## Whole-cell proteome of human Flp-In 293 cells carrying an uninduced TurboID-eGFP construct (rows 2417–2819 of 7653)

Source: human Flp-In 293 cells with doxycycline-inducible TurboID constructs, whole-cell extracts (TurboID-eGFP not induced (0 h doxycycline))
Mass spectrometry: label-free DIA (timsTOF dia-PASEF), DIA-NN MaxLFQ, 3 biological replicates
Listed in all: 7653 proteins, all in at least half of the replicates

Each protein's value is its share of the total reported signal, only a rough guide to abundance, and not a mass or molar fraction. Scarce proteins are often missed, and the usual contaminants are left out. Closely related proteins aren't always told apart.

Rank	Gene	Protein	Abundance (ppm)
2417	GNB4	Guanine nucleotide-binding protein subunit beta-4	71
2418	STK4	Serine/threonine-protein kinase 4	71
2419	ENTPD6	Ectonucleoside triphosphate diphosphohydrolase 6	71
2420	PDXK	Pyridoxal kinase	71
2421	TTC4	Tetratricopeptide repeat protein 4	71
2422	RP2	Protein XRP2	71
2423	TP53RK	EKC/KEOPS complex subunit TP53RK	71
2424	HMMR	Hyaluronan mediated motility receptor	71
2425	TOLLIP	Toll-interacting protein	71
2426	AFDN	Afadin	71
2427	HSDL2	Hydroxysteroid dehydrogenase-like protein 2	71
2428	RTN4	Reticulon-4	71
2429	PPM1F	Protein phosphatase 1F	71
2430	ORC2	Origin recognition complex subunit 2	70
2431	MRPS11	Small ribosomal subunit protein uS11m	70
2432	DHX8	ATP-dependent RNA helicase DHX8	70
2433	DCUN1D1	DCN1-like protein 1	70
2434	TMEM59	Transmembrane protein 59	70
2435	CTR9	RNA polymerase-associated protein CTR9 homolog	70
2436	TMEM109	Voltage-gated monoatomic cation channel TMEM109	70
2437	EAPP	E2F-associated phosphoprotein	70
2438	TKFC	Triokinase/FMN cyclase	70
2439	MMAB	Corrinoid adenosyltransferase MMAB	70
2440	CHMP7	Charged multivesicular body protein 7	70
2441	LMBRD2	G-protein coupled receptor-associated protein LMBRD2	70
2442	PAAF1	Proteasomal ATPase-associated factor 1	70
2443	C5orf22	UPF0489 protein C5orf22	70
2444	SCYL2	SCY1-like protein 2	70
2445	DHX35	Probable ATP-dependent RNA helicase DHX35	70
2446	ZMYM3	Zinc finger MYM-type protein 3	70
2447	DDB2	DNA damage-binding protein 2	70
2448	PYCR3	Pyrroline-5-carboxylate reductase 3	70
2449	FOXC1	Forkhead box protein C1	70
2450	CDK11B	Cyclin-dependent kinase 11B	70
2451	AKIRIN2	Akirin-2	70
2452	PDHX	Pyruvate dehydrogenase protein X component, mitochondrial	70
2453	PRCC	Proline-rich protein PRCC	70
2454	RBFOX2	RNA binding protein fox-1 homolog 2	69
2455	SEC24A	Protein transport protein Sec24A	69
2456	ARMC6	Armadillo repeat-containing protein 6	69
2457	EML2	Echinoderm microtubule-associated protein-like 2	69
2458	NDUFA6	NADH dehydrogenase [ubiquinone] 1 alpha subcomplex subunit 6	69
2459	MRPL17	Large ribosomal subunit protein bL17m	69
2460	AAMDC	Mth938 domain-containing protein	69
2461	SNF8	Vacuolar-sorting protein SNF8	69
2462	TRIP6	Thyroid receptor-interacting protein 6	69
2463	OXSR1	Serine/threonine-protein kinase OSR1	69
2464	CLPX	ATP-dependent clpX-like chaperone, mitochondrial	69
2465	SLBP	Histone RNA hairpin-binding protein	69
2466	RNF40	E3 ubiquitin-protein ligase BRE1B	69
2467	MED18	Mediator of RNA polymerase II transcription subunit 18	69
2468	XRCC4	DNA repair protein XRCC4	69
2469	CGGBP1	CGG triplet repeat-binding protein 1	69
2470	CHEK2	Serine/threonine-protein kinase Chk2	69
2471	LARP7	La-related protein 7	69
2472	GALK1	Galactokinase	69
2473	GLE1	mRNA export factor GLE1	69
2474	NDUFA13	NADH dehydrogenase [ubiquinone] 1 alpha subcomplex subunit 13	69
2475	ARFGAP2	ADP-ribosylation factor GTPase-activating protein 2	68
2476	PIK3R4	Phosphoinositide 3-kinase regulatory subunit 4	68
2477	YIPF4	Protein YIPF4	68
2478	BRD2	Bromodomain-containing protein 2	68
2479	TAX1BP3	Tax1-binding protein 3	68
2480	BAZ1B	Tyrosine-protein kinase BAZ1B	68
2481	APOL2	Apolipoprotein L2	68
2482	FAHD1	Oxaloacetate tautomerase FAHD1, mitochondrial	68
2483	USP15	Ubiquitin carboxyl-terminal hydrolase 15	68
2484	FDX1	Adrenodoxin, mitochondrial	68
2485	PTPN14	Tyrosine-protein phosphatase non-receptor type 14	68
2486	EXOC8	Exocyst complex component 8	68
2487	MON2	Protein MON2 homolog	68
2488	MED4	Mediator of RNA polymerase II transcription subunit 4	68
2489	ZNF566	Zinc finger protein 566	68
2490	NOP53	Ribosome biogenesis protein NOP53	68
2491	NOP14	Nucleolar protein 14	68
2492	MYO1C	Unconventional myosin-Ic	68
2493	SIRT2	NAD-dependent protein deacetylase sirtuin-2	68
2494	CDC40	Pre-mRNA-processing factor 17	68
2495	PTRH2	Peptidyl-tRNA hydrolase 2, mitochondrial	68
2496	ACOT9	Acyl-coenzyme A thioesterase 9, mitochondrial	68
2497	RAD54B	DNA repair and recombination protein RAD54B	68
2498	MYO1E	Unconventional myosin-Ie	68
2499	PEG10	Retrotransposon-derived protein PEG10	67
2500	UBXN7	UBX domain-containing protein 7	67
2501	NDUFAF4	NADH dehydrogenase [ubiquinone] 1 alpha subcomplex assembly factor 4	67
2502	MAGI1	Membrane-associated guanylate kinase, WW and PDZ domain-containing protein 1	67
2503	GRN	Progranulin	67
2504	POLR1G	DNA-directed RNA polymerase I subunit RPA34	67
2505	CAMK2D	Calcium/calmodulin-dependent protein kinase type II subunit delta	67
2506	ZIC2	Zinc finger protein ZIC 2	67
2507	NDUFS1	NADH-ubiquinone oxidoreductase 75 kDa subunit, mitochondrial	67
2508	LAMB1	Laminin subunit beta-1	67
2509	CCDC18	Coiled-coil domain-containing protein 18	67
2510	METTL13	eEF1A lysine and N-terminal methyltransferase	67
2511	POGLUT3	Protein O-glucosyltransferase 3	67
2512	YEATS4	YEATS domain-containing protein 4	67
2513	RPP30	Ribonuclease P protein subunit p30	67
2514	UBE2H	Ubiquitin-conjugating enzyme E2 H	67
2515	MED20	Mediator of RNA polymerase II transcription subunit 20	67
2516	RPRD2	Regulation of nuclear pre-mRNA domain-containing protein 2	67
2517	ORC5	Origin recognition complex subunit 5	67
2518	MED23	Mediator of RNA polymerase II transcription subunit 23	67
2519	GINS4	DNA replication complex GINS protein SLD5	67
2520	ZNF703	Zinc finger protein 703	67
2521	SMARCD2	SWI/SNF-related matrix-associated actin-dependent regulator of chromatin subfamily D member 2	66
2522	CFAP298	Cilia- and flagella-associated protein 298	66
2523	ATP1B3	Sodium/potassium-transporting ATPase subunit beta-3	66
2524	SUGP1	SURP and G-patch domain-containing protein 1	66
2525	ZFYVE16	Zinc finger FYVE domain-containing protein 16	66
2526	SMG6	Telomerase-binding protein EST1A	66
2527	TJP1	Tight junction protein 1	66
2528	TK1	Thymidine kinase, cytosolic	66
2529	ZC3H14	Zinc finger CCCH domain-containing protein 14	66
2530	TMX1	Thioredoxin-related transmembrane protein 1	66
2531	EXOC2	Exocyst complex component 2	66
2532	PRPS2	Ribose-phosphate pyrophosphokinase 2	66
2533	PEX12	Peroxisome assembly protein 12	66
2534	UBA5	Ubiquitin-like modifier-activating enzyme 5	66
2535	PIP4K2C	Phosphatidylinositol 5-phosphate 4-kinase type-2 gamma	66
2536	SUGP2	SURP and G-patch domain-containing protein 2	66
2537	ABT1	Activator of basal transcription 1	66
2538	NOL12	Nucleolar protein 12	66
2539	SLTM	SAFB-like transcription modulator	66
2540	PCNT	Pericentrin	66
2541	TIMM10	Mitochondrial import inner membrane translocase subunit Tim10	66
2542	CMC2	COX assembly mitochondrial protein 2 homolog	66
2543	MCAT	Malonyl-CoA-acyl carrier protein transacylase, mitochondrial	66
2544	ERCC6L	DNA excision repair protein ERCC-6-like	66
2545	LAMTOR2	Ragulator complex protein LAMTOR2	66
2546	AGFG1	Arf-GAP domain and FG repeat-containing protein 1	66
2547	YTHDF1	YTH domain-containing family protein 1	66
2548	MET	Hepatocyte growth factor receptor	65
2549	KRT19	Keratin, type I cytoskeletal 19	65
2550	CAP2	Adenylyl cyclase-associated protein 2	65
2551	NT5C2	Cytosolic purine 5'-nucleotidase	65
2552	CUSTOS	Protein CUSTOS	65
2553	REEP5	Receptor expression-enhancing protein 5	65
2554	PDS5B	Sister chromatid cohesion protein PDS5 homolog B	65
2555	RBM26	RNA-binding protein 26	65
2556	RBM27	RNA-binding protein 27	65
2557	CCDC22	Coiled-coil domain-containing protein 22	65
2558	PIH1D1	PIH1 domain-containing protein 1	65
2559	ZCRB1	Zinc finger CCHC-type and RNA-binding motif-containing protein 1	65
2560	HEXIM1	Protein HEXIM1	65
2561	DYNLL1	Dynein light chain 1, cytoplasmic	65
2562	MVB12A	Multivesicular body subunit 12A	65
2563	SUPV3L1	ATP-dependent RNA helicase SUPV3L1, mitochondrial	65
2564	GOLGA2	Golgin subfamily A member 2	65
2565	PAWR	PRKC apoptosis WT1 regulator protein	65
2566	NUMB	Protein numb homolog	65
2567	TCAF1	TRPM8 channel-associated factor 1	65
2568	ORC6	Origin recognition complex subunit 6	65
2569	AASS	Alpha-aminoadipic semialdehyde synthase, mitochondrial	65
2570	FSAF1	40S small subunit processome assembly factor 1	65
2571	RAB5B	Ras-related protein Rab-5B	65
2572	MRPS10	Small ribosomal subunit protein uS10m	65
2573	ACAA1	3-ketoacyl-CoA thiolase, peroxisomal	65
2574	THUMPD1	THUMP domain-containing protein 1	65
2575	AARSD1	Alanyl-tRNA editing protein Aarsd1	65
2576	ACTR10	Actin-related protein 10	64
2577	USP1	Ubiquitin carboxyl-terminal hydrolase 1	64
2578	LSG1	Large subunit GTPase 1 homolog	64
2579	GOSR1	Golgi SNAP receptor complex member 1	64
2580	KCTD15	BTB/POZ domain-containing protein KCTD15	64
2581	MSH3	DNA mismatch repair protein Msh3	64
2582	ZNF346	Zinc finger protein 346	64
2583	AP1S2	AP-1 complex subunit sigma-2	64
2584	EGLN1	Egl nine homolog 1	64
2585	SLC25A6	ADP/ATP translocase 3	64
2586	PPIL3	Peptidyl-prolyl cis-trans isomerase-like 3	64
2587	CIP2A	Protein CIP2A	64
2588	RAD18	E3 ubiquitin-protein ligase RAD18	64
2589	ILK	Scaffold protein ILK	64
2590	ATG7	Ubiquitin-like modifier-activating enzyme ATG7	64
2591	ACOX1	Peroxisomal acyl-coenzyme A oxidase 1	64
2592	FMC1	Protein FMC1 homolog	64
2593	SARM1	NAD(+) hydrolase SARM1	64
2594	LYPLAL1	Lysophospholipase-like protein 1	64
2595	MCFD2	Multiple coagulation factor deficiency protein 2	64
2596	LCMT1	Leucine carboxyl methyltransferase 1	64
2597	PYM1	Partner of Y14 and mago	64
2598	QSOX2	Sulfhydryl oxidase 2	64
2599	GOLPH3L	Golgi phosphoprotein 3-like	64
2600	STOM	Stomatin	64
2601	BAIAP2L1	BAR/IMD domain-containing adapter protein 2-like 1	64
2602	WRNIP1	ATPase WRNIP1	64
2603	NCAPD3	Condensin-2 complex subunit D3	63
2604	HEBP1	Heme-binding protein 1	63
2605	TEX10	Testis-expressed protein 10	63
2606	ORC3	Origin recognition complex subunit 3	63
2607	MLH1	DNA mismatch repair protein Mlh1	63
2608	TMED7	Transmembrane emp24 domain-containing protein 7	63
2609	ATPAF1	ATP synthase mitochondrial F1 complex assembly factor 1	63
2610	CNOT10	CCR4-NOT transcription complex subunit 10	63
2611	TBCD	Tubulin-specific chaperone D	63
2612	GSTZ1	Maleylacetoacetate isomerase	63
2613	KAT7	Histone acetyltransferase KAT7	63
2614	APPL1	DCC-interacting protein 13-alpha	63
2615	POLR1B	DNA-directed RNA polymerase I subunit RPA2	63
2616	NFATC2IP	NFATC2-interacting protein	63
2617	TXNDC9	Thioredoxin domain-containing protein 9	63
2618	INTS1	Integrator complex subunit 1	63
2619	NPM3	Nucleoplasmin-3	63
2620	NEK9	Serine/threonine-protein kinase Nek9	63
2621	TTF2	Transcription termination factor 2	63
2622	MAPK14	Mitogen-activated protein kinase 14	63
2623	HMGN2	Non-histone chromosomal protein HMG-17	63
2624	KCT2	Keratinocyte-associated transmembrane protein 2	63
2625	NBN	Nibrin	63
2626	NCBP2	Nuclear cap-binding protein subunit 2	63
2627	UBE2T	Ubiquitin-conjugating enzyme E2 T	63
2628	RNF214	RING finger protein 214	63
2629	GATAD2A	Transcriptional repressor p66-alpha	63
2630	RNGTT	mRNA-capping enzyme	63
2631	LRRC41	Leucine-rich repeat-containing protein 41	63
2632	RTL8A	Retrotransposon Gag-like protein 8A	63
2633	TPD52L1	Tumor protein D53	63
2634	RSRC2	Arginine/serine-rich coiled-coil protein 2	63
2635	PITRM1	Presequence protease, mitochondrial	63
2636	DCP1A	mRNA-decapping enzyme 1A	63
2637	DHPS	Deoxyhypusine synthase	63
2638	M6PR	Cation-dependent mannose-6-phosphate receptor	63
2639	NDUFS6	NADH dehydrogenase [ubiquinone] iron-sulfur protein 6, mitochondrial	63
2640	MAP7D3	MAP7 domain-containing protein 3	62
2641	MORF4L1	Mortality factor 4-like protein 1	62
2642	KIAA2013	Uncharacterized protein KIAA2013	62
2643	DDX41	Probable ATP-dependent RNA helicase DDX41	62
2644	IMP4	U3 small nucleolar ribonucleoprotein protein IMP4	62
2645	SWAP70	Switch-associated protein 70	62
2646	TPRKB	EKC/KEOPS complex subunit TPRKB	62
2647	ATM	Serine-protein kinase ATM	62
2648	GNA13	Guanine nucleotide-binding protein subunit alpha-13	62
2649	MED27	Mediator of RNA polymerase II transcription subunit 27	62
2650	RMDN1	Regulator of microtubule dynamics protein 1	62
2651	YLPM1	YLP motif-containing protein 1	62
2652	MRPL50	Large ribosomal subunit protein mL50	62
2653	SPC25	Kinetochore protein Spc25	62
2654	CTH	Cystathionine gamma-lyase	62
2655	TRIM27	Zinc finger protein RFP	62
2656	NSRP1	Nuclear speckle splicing regulatory protein 1	62
2657	TRMT1L	tRNA (guanine(27)-N(2))-dimethyltransferase	62
2658	CNOT8	CCR4-NOT transcription complex subunit 8	62
2659	SRXN1	Sulfiredoxin-1	62
2660	ATP5PB	ATP synthase peripheral stalk subunit b, mitochondrial	62
2661	ZMAT2	Zinc finger matrin-type protein 2	62
2662	POLR3B	DNA-directed RNA polymerase III subunit RPC2	62
2663	SH3BGRL	Adapter SH3BGRL	62
2664	PRRC2B	Protein PRRC2B	62
2665	PPP1R8	Nuclear inhibitor of protein phosphatase 1	62
2666	ANKRD28	Serine/threonine-protein phosphatase 6 regulatory ankyrin repeat subunit A	62
2667	MGME1	Mitochondrial genome maintenance exonuclease 1	62
2668	SSR1	Translocon-associated protein subunit alpha	62
2669	LRBA	Lipopolysaccharide-responsive and beige-like anchor protein	62
2670	HDHD2	Haloacid dehalogenase-like hydrolase domain-containing protein 2	62
2671	CUL5	Cullin-5	61
2672	IQGAP2	Ras GTPase-activating-like protein IQGAP2	61
2673	GNPTG	N-acetylglucosamine-1-phosphotransferase subunit gamma	61
2674	EXOC7	Exocyst complex component 7	61
2675	SMAP	Small acidic protein	61
2676	RMDN3	Regulator of microtubule dynamics protein 3	61
2677	PGGT1B	Geranylgeranyl transferase type-1 subunit beta	61
2678	CEP55	Centrosomal protein of 55 kDa	61
2679	PIK3C2A	Phosphatidylinositol 4-phosphate 3-kinase C2 domain-containing subunit alpha	61
2680	GCDH	Glutaryl-CoA dehydrogenase, mitochondrial	61
2681	PRXL2B	Prostamide/prostaglandin F synthase	61
2682	IGF2R	Cation-independent mannose-6-phosphate receptor	61
2683	NSUN4	5-cytosine rRNA methyltransferase NSUN4	61
2684	CRABP2	Cellular retinoic acid-binding protein 2	61
2685	ARIH1	E3 ubiquitin-protein ligase ARIH1	61
2686	TLE1	Transducin-like enhancer protein 1	61
2687	SSNA1	Microtubule nucleation factor SSNA1	61
2688	GCSH	Glycine cleavage system H protein, mitochondrial	61
2689	ARRB2	Beta-arrestin-2	61
2690	AK4	Adenylate kinase 4, mitochondrial	61
2691	RPS26	Small ribosomal subunit protein eS26	61
2692	PLOD3	Multifunctional procollagen lysine hydroxylase and glycosyltransferase LH3	61
2693	NTHL1	Endonuclease III-like protein 1	61
2694	WDR19	WD repeat-containing protein 19	61
2695	ALDH5A1	Succinate-semialdehyde dehydrogenase, mitochondrial	61
2696	TTC5	Tetratricopeptide repeat protein 5	61
2697	EXOSC5	Exosome complex component RRP46	61
2698	VPS50	Syndetin	61
2699	TBPL1	TATA box-binding protein-like 1	61
2700	INTS3	Integrator complex subunit 3	61
2701	STRN3	Striatin-3	61
2702	WDR62	WD repeat-containing protein 62	61
2703	NFIB	Nuclear factor 1 B-type	61
2704	ARMC8	Armadillo repeat-containing protein 8	61
2705	COMMD9	COMM domain-containing protein 9	61
2706	OGDH	2-oxoglutarate dehydrogenase complex component E1	61
2707	GPD2	Glycerol-3-phosphate dehydrogenase, mitochondrial	60
2708	OCLN	Occludin	60
2709	MRPL48	Large ribosomal subunit protein mL48	60
2710	NCAPH2	Condensin-2 complex subunit H2	60
2711	DPCD	Protein DPCD	60
2712	HERC5	E3 ISG15--protein ligase HERC5	60
2713	RCL1	RNA 3'-terminal phosphate cyclase-like protein	60
2714	BAG4	BAG family molecular chaperone regulator 4	60
2715	NIPBL	Nipped-B-like protein	60
2716	GRHPR	Glyoxylate reductase/hydroxypyruvate reductase	60
2717	PTMS	Parathymosin	60
2718	GALM	Galactose mutarotase	60
2719	POMGNT1	Protein O-linked-mannose beta-1,2-N-acetylglucosaminyltransferase 1	60
2720	EMC10	ER membrane protein complex subunit 10	60
2721	ADAT3	Probable inactive tRNA-specific adenosine deaminase-like protein 3	60
2722	PPT2	Lysosomal thioesterase PPT2	60
2723	KIF2C	Kinesin-like protein KIF2C	60
2724	DDX52	Probable ATP-dependent RNA helicase DDX52	60
2725	PPWD1	Peptidylprolyl isomerase domain and WD repeat-containing protein 1	60
2726	TOR1A	Torsin-1A	60
2727	RFK	Riboflavin kinase	60
2728	SFT2D3	Vesicle transport protein SFT2C	60
2729	CALCOCO2	Calcium-binding and coiled-coil domain-containing protein 2	60
2730	CASK	Peripheral plasma membrane protein CASK	60
2731	DDX10	Probable ATP-dependent RNA helicase DDX10	60
2732	SASS6	Spindle assembly abnormal protein 6 homolog	60
2733	MAP1S	Microtubule-associated protein 1S	60
2734	HIBADH	3-hydroxyisobutyrate dehydrogenase, mitochondrial	60
2735	CLASP2	CLIP-associating protein 2	60
2736	TERF2IP	Telomeric repeat-binding factor 2-interacting protein 1	60
2737	IVD	Isovaleryl-CoA dehydrogenase, mitochondrial	60
2738	SPRYD4	SPRY domain-containing protein 4	60
2739	HECTD3	E3 ubiquitin-protein ligase HECTD3	60
2740	FANCD2	Fanconi anemia group D2 protein	60
2741	PRKCI	Protein kinase C iota type	60
2742	CASP7	Caspase-7	60
2743	UBE3A	Ubiquitin-protein ligase E3A	60
2744	PHF14	PHD finger protein 14	60
2745	TRMT5	tRNA (guanine(37)-N(1))-methyltransferase	60
2746	CAMK1	Calcium/calmodulin-dependent protein kinase type 1	60
2747	TBL1XR1	F-box-like/WD repeat-containing protein TBL1XR1	59
2748	CARS1	Cysteine--tRNA ligase, cytoplasmic	59
2749	UBL5	Ubiquitin-like protein 5	59
2750	ZYG11B	Protein zyg-11 homolog B	59
2751	TRAFD1	TRAF-type zinc finger domain-containing protein 1	59
2752	POLR1A	DNA-directed RNA polymerase I subunit RPA1	59
2753	WAPL	Wings apart-like protein homolog	59
2754	OCRL	Inositol polyphosphate 5-phosphatase OCRL	59
2755	WIZ	Protein Wiz	59
2756	AIDA	Axin interactor, dorsalization-associated protein	59
2757	SERPINB1	Leukocyte elastase inhibitor	59
2758	TMF1	TATA element modulatory factor	59
2759	CALCOCO1	Calcium-binding and coiled-coil domain-containing protein 1	59
2760	DDA1	DET1- and DDB1-associated protein 1	59
2761	MRPL4	Large ribosomal subunit protein uL4m	59
2762	FAM120B	Constitutive coactivator of peroxisome proliferator-activated receptor gamma	59
2763	CAAP1	Caspase activity and apoptosis inhibitor 1	59
2764	TSPYL1	Testis-specific Y-encoded-like protein 1	59
2765	TTC12	Tetratricopeptide repeat protein 12	59
2766	ARID1B	AT-rich interactive domain-containing protein 1B	59
2767	VPS4A	Vacuolar protein sorting-associated protein 4A	59
2768	TULP3	Tubby-related protein 3	59
2769	WDR4	tRNA (guanine-N(7)-)-methyltransferase non-catalytic subunit WDR4	59
2770	TP53BP2	Apoptosis-stimulating of p53 protein 2	59
2771	DDAH2	Putative hydrolase DDAH2	59
2772	PANK4	4'-phosphopantetheine phosphatase	59
2773	ATP6AP2	Renin receptor	59
2774	OBSL1	Obscurin-like protein 1	59
2775	ARHGEF7	Rho guanine nucleotide exchange factor 7	59
2776	VPS51	Vacuolar protein sorting-associated protein 51 homolog	59
2777	YARS2	Tyrosine--tRNA ligase, mitochondrial	58
2778	BIRC6	Dual E2 ubiquitin-conjugating enzyme/E3 ubiquitin-protein ligase BIRC6	58
2779	MRPS2	Small ribosomal subunit protein uS2m	58
2780	GSTK1	Glutathione S-transferase kappa 1	58
2781	TOM1	Target of Myb1 membrane trafficking protein	58
2782	PRUNE1	Exopolyphosphatase PRUNE1	58
2783	CEP170	Centrosomal protein of 170 kDa	58
2784	MPP1	55 kDa erythrocyte membrane protein	58
2785	ATP11C	Phospholipid-transporting ATPase IG	58
2786	CNOT7	CCR4-NOT transcription complex subunit 7	58
2787	PCLAF	PCNA-associated factor	58
2788	VIRMA	Protein virilizer homolog	58
2789	CTNNB1	Catenin beta-1	58
2790	UBE2G1	Ubiquitin-conjugating enzyme E2 G1	58
2791	OSBP	Oxysterol-binding protein 1	58
2792	ZMYM2	Zinc finger MYM-type protein 2	58
2793	LACTB2	Endoribonuclease LACTB2	58
2794	COPS7B	COP9 signalosome complex subunit 7b	58
2795	HMG20A	High mobility group protein 20A	58
2796	GPCPD1	Glycerophosphocholine phosphodiesterase GPCPD1	58
2797	SGTB	Small glutamine-rich tetratricopeptide repeat-containing protein beta	58
2798	UPF3B	Regulator of nonsense transcripts 3B	58
2799	TMEM230	Transmembrane protein 230	58
2800	ASH2L	Set1/Ash2 histone methyltransferase complex subunit ASH2	58
2801	INTS9	Integrator complex subunit 9	58
2802	NISCH	Nischarin	58
2803	NIT2	Omega-amidase NIT2	58
2804	CDC45	Cell division control protein 45 homolog	58
2805	IFIT5	Interferon-induced protein with tetratricopeptide repeats 5	58
2806	WDR41	WD repeat-containing protein 41	58
2807	AK3	GTP:AMP phosphotransferase AK3, mitochondrial	58
2808	CREG1	Protein CREG1	58
2809	CEP41	Centrosomal protein of 41 kDa	58
2810	TOR2A	Torsin-2A	58
2811	MRPL47	Large ribosomal subunit protein uL29m	58
2812	ANKRD17	Ankyrin repeat domain-containing protein 17	58
2813	SNX9	Sorting nexin-9	58
2814	NEK3	Serine/threonine-protein kinase Nek3	57
2815	HMGN5	High mobility group nucleosome-binding domain-containing protein 5	57
2816	DVL2	Segment polarity protein dishevelled homolog DVL-2	57
2817	MMS22L	Protein MMS22-like	57
2818	LRRFIP1	Leucine-rich repeat flightless-interacting protein 1	57
2819	SCAMP2	Secretory carrier-associated membrane protein 2	57